Homo sapiens DUOXA1 – Dual oxidase maturation factor 1

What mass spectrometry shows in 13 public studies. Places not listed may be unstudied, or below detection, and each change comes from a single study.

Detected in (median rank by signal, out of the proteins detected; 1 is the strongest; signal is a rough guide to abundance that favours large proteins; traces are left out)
- skin organoid epidermis	no. 1200 of 7100 (1 study)
- skin	no. 1500 of 4300 (2 studies)
- esophageal epithelium	no. 1300 of 2500 (1 study)
- esophagus	no. 3000 of 4700 (2 studies, 2200 to 3700)
- HaCaT cells	no. 3800 of 6600 (3 studies, 2700 to 4000)

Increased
- gefitinib (48 h) vs untreated, both with control siRNA — human A431 epidermoid carcinoma cells — 1.4-fold (n=3)
- term vs second trimester gestation — extracellular vesicles isolated from human amniotic fluid — 2.7-fold (n=6)
- active eosinophilic esophagitis vs controls without active disease — esophageal biopsies from people — 2-fold (n=15)

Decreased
- signet ring carcinoma cells vs non-cancerous epithelial cells — laser-microdissected cells from formalin-fixed prostate tissue of a patient with signet ring cell carcinoma — 3.9-fold (n=3)